**Candida albicans orf19.7069 – N-terminal protein methyltransferase [A0A1D8PQL1]**

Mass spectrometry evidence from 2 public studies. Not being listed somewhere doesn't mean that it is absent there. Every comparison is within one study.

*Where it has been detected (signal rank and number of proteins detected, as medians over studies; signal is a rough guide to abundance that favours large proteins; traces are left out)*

• cultured cells: no. 1200 of 3300 (1 study)
• bone marrow-derived macrophages (Mus musculus with Candida albicans): no. 5200 of 9300 (1 study)

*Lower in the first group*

• Candida albicans SC5314 cells | Spider medium vs YNB minimal medium | 1.9x (n=4)